== Rattus norvegicus Tsen15 tRNA-splicing endonuclease subunit SEN15 ==

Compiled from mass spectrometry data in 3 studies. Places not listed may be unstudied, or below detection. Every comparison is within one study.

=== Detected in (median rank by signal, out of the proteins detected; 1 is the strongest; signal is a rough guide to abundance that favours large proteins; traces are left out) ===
- PC12 cells — #1400 of 3900 (1 study)
- neurointermediate lobe of pituitary — #5000 of 7800 (1 study)
- INS-1E cells — #6200 of 10000 (1 study)

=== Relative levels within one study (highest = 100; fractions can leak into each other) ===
- fractions of INS-1E cells: cytoplasm 100, whole 29, nucleus 7, membranes 5

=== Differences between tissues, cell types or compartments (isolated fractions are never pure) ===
- cytoplasm vs total lysate, in Rattus norvegicus INS-1E cells: 2.6x higher (n=3)